## Probable 3-ketoacyl-CoA thiolase (hadb-1), Caenorhabditis elegans

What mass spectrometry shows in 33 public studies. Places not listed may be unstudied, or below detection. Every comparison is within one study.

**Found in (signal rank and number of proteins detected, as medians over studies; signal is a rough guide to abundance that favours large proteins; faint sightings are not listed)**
- intestine [rank 230 of 2100 (1 study)]
- dauer larva [rank 320 of 3100 (1 study)]
- L4 larva [rank 400 of 3800 (2 studies, 320 to 480)]
- whole body [rank 490 of 4900 (10 studies, middle half 370 to 600)]
- whole organism [rank 450 of 4100 (6 studies, 320 to 610)]
- young adult [rank 500 of 3000 (4 studies, 390 to 850)]
- gravid adult [rank 550 of 3400 (1 study)]
- whole animal [rank 660 of 4700 (4 studies, 560 to 1200)]
- whole worm [rank 400 of 1400 (1 study)]
- larva [rank 610 of 3300 (1 study)]
- adult worm [rank 570 of 2100 (1 study)]
- gonad [rank 650 of 2500 (1 study)]
- embryo [rank 580 of 1900 (1 study)]

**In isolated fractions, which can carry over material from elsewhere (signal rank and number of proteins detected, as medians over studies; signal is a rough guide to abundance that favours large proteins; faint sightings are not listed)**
- whole animal, insoluble fraction [rank 200 of 3900 (1 study)]
- whole-animal lysate, insoluble fraction [rank 280 of 2700 (1 study)]
- whole animal, polysomes [rank 300 of 2900 (1 study)]
- L4 larva, mitochondria [rank 500 of 5900 (1 study)]
- whole-animal lysate, soluble fraction [rank 480 of 4000 (1 study)]

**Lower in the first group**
- L3 larvae (exiting dauer) vs dauer larvae — whole daf-2(e1370) mutant Caenorhabditis elegans larvae — 2.9x (n=3)
- tif-1A RNAi vs control RNAi at adult day 12 — whole adult Caenorhabditis elegans worms fed E. coli HT115 — 1.7x (n=5)
- vhl-1(ok161) mutant vs wild type — young adult Caenorhabditis elegans worms — 1.6x (n=3)

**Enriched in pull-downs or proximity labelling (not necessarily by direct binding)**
- GCN-1 pull-down vs N2 control — GFP-Trap pull-downs from Caenorhabditis elegans — 3.2x (n=3)
- UV-crosslinked vs non-crosslinked oligo(dT) capture, wild type — oligo(dT) pull-downs from young adult wild-type Caenorhabditis elegans worms — 7.5x (n=2)

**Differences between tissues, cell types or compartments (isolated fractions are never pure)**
- gonad vs intestine, single-worm tissue — Caenorhabditis elegans — 5.6x lower (n=6)
- gonad vs intestine, tissue pooled from five worms — Caenorhabditis elegans — 5.7x lower (n=4)
- gonad vs intestine — Caenorhabditis elegans — 4.2x lower (n=3)